**Bacillus subtilis yoyE, Uncharacterized protein YoyE [C0H432]**

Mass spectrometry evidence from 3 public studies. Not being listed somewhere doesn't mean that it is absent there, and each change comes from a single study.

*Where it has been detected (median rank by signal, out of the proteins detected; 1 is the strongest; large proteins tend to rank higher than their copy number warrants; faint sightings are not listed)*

- spores and germinating cells [rank 540 of 1500 (1 study)]
- spores [rank 630 of 1300 (1 study)]

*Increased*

- spores of Bacillus subtilis strain PS533 | moderate high-pressure superdormant spores vs initial dormant spores | 3.5x (n=4)

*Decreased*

- pellicle biofilm of Bacillus subtilis NCIB 3610 | 20 h vs 8 h of biofilm growth | quantified only in 8 h (n=3)